Title: Plasma metabolites of NOD/ShiLtJ mice during acute Plasmodium chabaudi infection [1-348 of 697]

NOD/ShiLtJ mice are a non-obese diabetic strain prone to autoimmune diabetes. In this study, females of the strain were infected with the rodent malaria parasite Plasmodium chabaudi. Plasma from animals culled on successive days of acute infection is combined here, as one of eight inbred strains compared for malaria severity.

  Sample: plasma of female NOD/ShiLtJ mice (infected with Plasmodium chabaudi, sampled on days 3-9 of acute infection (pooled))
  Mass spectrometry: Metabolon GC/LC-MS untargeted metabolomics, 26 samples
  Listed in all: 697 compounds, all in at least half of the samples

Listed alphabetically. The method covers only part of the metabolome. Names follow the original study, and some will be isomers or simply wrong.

1,2,3-Benzenetriol sulfate; 1,5-Anhydroglucitol; 1-Carboxyethylisoleucine; 1-Carboxyethylleucine; 1-Carboxyethylphenylalanine; 1-Carboxyethyltyrosine; 1-Carboxyethylvaline; 1-Methyl-4-imidazoleacetic acid; 1-Methyl-5-imidazoleacetic acid; 1-Methyladenosine; 1-Methylhistamine; 1-Methylhistidine; 1-Methylnicotinamide.
1-Pyrroline-5-carboxylic acid; 1-Ribosylimidazoleacetic acid (tentative); 12,13-DiHOME; 12-HEPE; 12-HETE; 13-HODE or 9-HODE; 14-HDoHE or 17-HDoHE; 16-Hydroxypalmitic acid; 18-Methylnonadecanoic acid; 2'-Deoxycytidine; 2'-Deoxyuridine; 2'-O-Methylcytidine; 2'-O-Methyluridine.
2,3-Dihydroxy-5-methylthio-4-pentenoic acid (tentative); 2,3-Dihydroxyisovaleric acid; 2,6-Dihydroxybenzoic acid; 2,8-Quinolinediol sulfate; 2-(4-Hydroxyphenyl)propionic acid; 2-Aminoadipic acid; 2-Aminoheptanoic acid; 2-Aminooctanoic acid; 2-Aminophenol sulfate; 2-Butenoylglycine; 2-Hydroxy-3-methylvaleric acid; 2-Hydroxyadipic acid; 2-Hydroxybutyric acid or 2-Hydroxyisobutyric acid.
2-Hydroxydecanoic acid; 2-Hydroxyglutaric acid; 2-Hydroxyisocaproic acid; 2-Hydroxyisovaleric acid; 2-Hydroxylauric acid; 2-Hydroxyoctanoic acid; 2-Hydroxypalmitic acid; 2-Hydroxyphenylacetic acid; 2-Hydroxystearic acid; 2-Isopropylmalic acid; 2-Methylbutyrylglycine; 2-Oxindole-3-acetic acid; 2-Oxoadipic acid.
2-Oxoarginine (tentative); 2-Oxoglutaric acid; 2S,3R-Dihydroxybutyric acid; 3,4-Dihydroxybutyric acid; 3-(3-Hydroxyphenyl)propionic acid; 3-(3-Hydroxyphenyl)propionic acid sulfate; 3-(4-Hydroxyphenyl)lactic acid; 3-(4-Hydroxyphenyl)propionic acid; 3-Amino-2-piperidone; 3-Hydroxy-2-ethylpropionic acid; 3-Hydroxy-3-methylglutaric acid; 3-Hydroxyadipic acid (tentative); 3-Hydroxybutyric acid.
3-Hydroxydecanoic acid; 3-Hydroxydodecanoic acid; 3-Hydroxyhexanoic acid; 3-Hydroxyisobutyric acid; 3-Hydroxyisovaleric acid; 3-Hydroxyoctanoic acid; 3-Hydroxyoleic acid (tentative); 3-Hydroxypropylmercapturic acid; 3-Hydroxypyridine sulfate; 3-Hydroxysebacic acid; 3-Hydroxystearic acid; 3-Hydroxytetradecanoic acid; 3-Methoxytyrosine.
3-Methyl-2-oxobutanoic acid; 3-Methyl-2-oxopentanoic acid; 3-Methyladipic acid; 3-Methylcrotonylglycine; 3-Methylglutaconic acid; 3-Methylhistidine; 3-Phosphoglyceric acid; 3-Ureidopropionic acid; 4-Acetamidobutanoic acid; 4-Ethylcatechol sulfate; 4-Guanidinobutanoic acid; 4-Hydroxybenzaldehyde; 4-Hydroxybutyric acid.
4-Hydroxycinnamic acid; 4-Hydroxycinnamic acid sulfate; 4-Hydroxyhippuric acid; 4-Hydroxyphenylacetic acid; 4-Hydroxyphenylacetic acid sulfate; 4-Hydroxyphenylpyruvic acid; 4-Methoxyphenol sulfate; 4-Methyl-2-oxopentanoic acid; 4-Methylcatechol sulfate; 4-Methylhexanoylglycine; 4-Pyridoxic acid; 4-Vinylphenol sulfate; 5'-Methylthioadenosine.
5,6-Dihydrouracil; 5,6-Dihydrouridine; 5-Hydroxyhexanoic acid; 5-Hydroxyindoleacetic acid; 5-Hydroxylysine; 5-Methyl-2'-deoxycytidine; 5-Methylcytidine; 5-Methyluridine; 6-beta-Hydroxylithocholic acid; 6-Hydroxyindole sulfate; 6-Oxopiperidine-2-carboxylic acid; 7-Ketodeoxycholic acid; 7-Methylguanine.
7alpha-Hydroxy-3-oxo-4-cholestenoic acid; 9,10-DiHOME; Adenine; Adenosine; Adipic acid; ADMA or SDMA; ADP-ribose; Alanine; Allantoin; alpha-Ketoglutaramate (tentative); alpha-Tocopherol; AMP; Anserine.
Arabinose; Arabitol or Xylitol; Arabonic acid or Xylonic acid; Arachidonic acid; Arginine; Argininic acid (tentative); Asparagine; Aspartic acid; Azelaic acid; Benzoic acid; beta-Muricholic acid; beta-Sitosterol; Betaine.
Bilirubin; Bilirubin (tentative); Biliverdin; Biopterin; Butyrylglycine; C-Glycosyltryptophan; Caffeic acid sulfate; cAMP; Campesterol; CAR 10:0; CAR 10:1; CAR 12:0; CAR 12:1.
CAR 14:0; CAR 14:1 (tentative); CAR 15:0 (tentative); CAR 16:0; CAR 16:0;OH; CAR 16:1 (tentative); CAR 17:0 (tentative); CAR 18:0; CAR 18:0;DC (tentative); CAR 18:1; CAR 18:1;DC (tentative); CAR 18:1;OH; CAR 18:2 (tentative).
CAR 18:3 (tentative); CAR 20:0 (tentative); CAR 20:1 (tentative); CAR 20:2 (tentative); CAR 20:3 (tentative); CAR 20:4; CAR 22:0 (tentative); CAR 22:1 (tentative); CAR 22:6 (tentative); CAR 24:0 (tentative); CAR 24:1 (tentative); CAR 2:0; CAR 3:0.
CAR 3:0;DC; CAR 4:0; CAR 4:0;OH; CAR 5:0; CAR 5:0;DC; CAR 6:0; CAR 6:0;DC; CAR 6:0;OH; CAR 8:0; CAR 8:0;DC; Carboxyethyl-GABA; Carnitine; Carnosine.
Carotene diol; Catechol sulfate; Cer 17:1;O2/16:0 (tentative); Cer 18:0;O2/16:0; Cer 18:1;O2/16:0; Cer 18:1;O2/17:0 (tentative); Cer 18:1;O2/18:0 (tentative); Cer 18:1;O2/24:2 (tentative); Cer 18:2;O2/22:0 (tentative); Cer 38:1;O2 (tentative); Cer 40:2;O2 (tentative); Cholest-4-en-3-one; Cholesterol.
Cholic acid; Choline; Citric acid; Citrulline; CMPF (tentative); Corticosterone; Creatine; Creatinine; Cystathionine; Cysteine; Cysteine-glutathione disulfide; Cystine; Cytidine.
Cytosine; Daidzein; Daidzein 7-O-glucuronide; Daidzein sulfate; Deoxycarnitine; Deoxycholic acid; DG 14:0_18:1 or DG 16:0_16:1 (tentative); DG 16:0_18:1 (tentative); DG 16:0_18:2 (tentative); DG 16:0_18:3 (tentative); DG 16:0_20:4 (tentative); DG 16:1_18:2 (tentative); DG 16:1_18:2 or DG 16:0_18:3 (tentative).
DG 16:1_20:4 (tentative); DG 18:0/20:4 (tentative); DG 18:0_18:2 (tentative); DG 18:1_18:1 (tentative); DG 18:1_18:2; DG 18:1_20:4 (tentative); DG 18:2_18:2 (tentative); DG 18:2_18:3 (tentative); DG 18:2_20:4 (tentative); DG 18:2_22:6 (tentative); DHA; Dihydrobiopterin; Dihydrocaffeic acid sulfate.
Dihydroferulic acid; Dihydroferulic acid sulfate; Dihydroorotic acid; Dimethyl sulfone; Dimethylglycine; Docosanedioic acid; Dodecanedioic acid; Ectoine; Eicosanedioic acid; EPA; Equol glucuronide; Equol sulfate; Ergothioneine.
Erythritol; Erythronic acid (tentative); Ethyl glucuronide; Ethylmalonic acid; FA 10:0; FA 10:1 (tentative); FA 11:1; FA 12:0; FA 12:1; FA 12:2 (tentative); FA 14:1; FA 14:2 (tentative); FA 16:1;DC (tentative).
FA 16:2; FA 17:0; FA 17:1; FA 18:3; FA 19:0; FA 19:1; FA 20:0; FA 20:1; FA 20:2; FA 20:3; FA 22:1; FA 22:2; FA 22:3.
FA 22:4; FA 22:5; FA 24:6; FA 6:0; FA 7:1;DC (tentative); FA 8:0; FAD; Ferulic acid; Ferulic acid 4-sulfate; Formiminoglutamic acid; Fructose; Fumaric acid; Galactonic acid.
gamma-Glutamyl-epsilon-lysine; gamma-Glutamylalanine; gamma-Glutamylcitrulline (tentative); gamma-Glutamylglutamic acid; gamma-Glutamylglutamine; gamma-Glutamylglycine; gamma-Glutamylhistidine; gamma-Glutamylisoleucine (tentative); gamma-Glutamylleucine; gamma-Glutamyllysine; gamma-Glutamylmethionine; gamma-Glutamylphenylalanine; gamma-Glutamylthreonine.
gamma-Glutamyltryptophan; gamma-Glutamyltyrosine; gamma-Glutamylvaline; gamma-Tocopherol or beta-Tocopherol; Genistein; Genistein glucuronide (tentative); Genistein sulfate (tentative); Gentisic acid; Gluconic acid; Glucose; Glucuronic acid; Glutamic acid; Glutamine.
Glutaric acid; Glutathione disulfide; Glyceric acid; Glycerol; Glycerol 3-phosphate; Glycerophosphocholine; Glycerophosphoethanolamine; Glycerophosphoglycerol; Glycine; Glycitein sulfate; Glycolic acid; Guaiacol sulfate; Guanidoacetic acid.
Guanosine; Gulonic acid (tentative); Heme; Hercynine (tentative); Hexadecanedioic acid; Hexanoylglycine; HexCer 18:1;O2/16:0; HexCer 18:1;O2/18:0; HexCer 18:1;O2/24:1 (tentative); HexCer 38:1;O2 (tentative).

Tryptophan catabolites along the kynurenine pathway, including kynurenine and quinolinic acid, are detected together with itaconic acid, all of which are linked to inflammation. The stress hormone corticosterone and heme are also present. Because days across the acute phase are pooled, the list mixes early and peak disease.